# SCO2321 (Secreted protein), Streptomyces coelicolor

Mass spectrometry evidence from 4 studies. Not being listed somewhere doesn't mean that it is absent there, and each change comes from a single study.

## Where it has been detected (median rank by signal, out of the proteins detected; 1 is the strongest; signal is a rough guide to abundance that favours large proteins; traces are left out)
- cultured cells; no. 1200 of 2000 (3 studies, 760 to 1300)

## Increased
- wblC deletion vs wild type, both treated with tetracycline — 70S ribosome fractions from Streptomyces coelicolor A3(2) wblC deletion mutant cells vs 70S ribosome fractions from wild-type Streptomyces coelicolor A3(2) cells — 3.2-fold (n=4)

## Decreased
- 65 h vs 33 h after inoculation (after vs before phosphate depletion) — mycelium of Streptomyces coelicolor M1152 from batch fermentations — 2.1-fold (n=3)
- strain 8H1B vs wild type — Streptomyces coelicolor colonies grown on SFM agar — 1.7-fold (n=3)